== NEMF (Nuclear export mediator factor) in Gallus gallus ==

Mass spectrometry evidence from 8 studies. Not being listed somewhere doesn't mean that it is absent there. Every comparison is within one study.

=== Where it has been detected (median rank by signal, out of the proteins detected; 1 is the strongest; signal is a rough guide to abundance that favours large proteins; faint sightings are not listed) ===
- bursa of Fabricius (Gallus gallus with Reticuloendotheliosis virus) — #350 of 5600 (1 study)
- DT40 cells — #1500 of 5100 (2 studies, 1200 to 1700)
- chondrogenic micromass culture — #1700 of 5900 (1 study)
- embryonic fibroblasts — #1100 of 2300 (1 study)
- liver — #1900 of 5300 (1 study)
- midbrain — #2300 of 5800 (1 study)
- brain — #2700 of 6300 (1 study)